Polar metabolites measured by targeted HILIC LC-MS/MS in serum of healthy Chinese adults

Fasting serum was collected from healthy adults recruited at a hospital physical examination centre in northern China, who served as controls in a type 2 diabetes cohort. Amino acids, nucleosides and related polar compounds were measured against calibration standards by hydrophilic interaction chromatography and triple-quadrupole multiple reaction monitoring, with isotope-labelled internal standards.

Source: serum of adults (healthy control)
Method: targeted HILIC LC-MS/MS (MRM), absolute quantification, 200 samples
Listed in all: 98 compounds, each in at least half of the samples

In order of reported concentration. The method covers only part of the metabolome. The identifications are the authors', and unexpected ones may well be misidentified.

Glutamine
Uric acid
Lysine
Alanine
Valine
Leucine
Threonine
Proline
Tyrosine
Tryptophan
Phenylalanine
Glutamic acid
Serine
Carnitine
Isoleucine
Betaine
Creatinine
Asparagine
Taurine
Cystine
Ornithine
Methionine
Citrulline
Histidine
Creatine
N1-Acetylspermidine
Pyroglutamic acid
Arginine
Hydroxyproline
2-Aminobutyric acid
Choline
Uridine
Aspartic acid
Pseudouridine
1-Methylhistidine
Kynurenine
SDMA
Trimethylamine N-oxide
Hypoxanthine
N1-Methyl-2-pyridone-5-carboxamide
Guanidoacetic acid
4-Guanidinobutanoic acid
Indoleacetic acid
Phenylacetylglutamine
Xanthine
3-Methylhistidine
Pipecolic acid
Homoarginine
Aminoadipic acid
N-Acetylalanine
N-Acetylglutamic acid
Dihydrouridine
O-Acetylserine
3-Amino-2-piperidone
Thyroxine
N-Acetylthreonine
Methionine sulfoxide
Nicotinamide
Cytosine
N-Acetylaspartic acid
N-Acetyl-beta-alanine
S-Adenosylhomocysteine
Trigonelline
N6-Acetyllysine
N,N-Dimethylglycine
Pantothenic acid
5-Methyluridine
N-Formylmethionine
N-Acetylvaline
Uracil
1-Methylinosine
Serotonin
4-Acetamidobutanoic acid
1-Methyladenosine
Cytidine
Leucyl-leucine
N-Acetylornithine
N-alpha-Acetylarginine
3-Methoxytyrosine
1-Methylguanosine
1-Methylnicotinamide
N-Acetyllysine
N-Acetylmethionine
N2,N2-Dimethylguanosine
N-Acetylhistidine
N-Acetylglutamine
4-Pyridoxic acid
2'-O-Methyluridine
N-Acetyltyrosine
5'-Methylthioadenosine
7-Methylguanine
N-Acetylphenylalanine
Leucyl-glycine
Cysteic acid
N2-Methylguanine
Carnosine
N6-Methyladenosine
Melatonin

Glutamine leads the list, followed by uric acid and the abundant circulating amino acids such as lysine, alanine, valine and leucine, the pattern expected of human serum. Creatinine, carnitine, betaine and taurine also fall in the upper part of the ranking.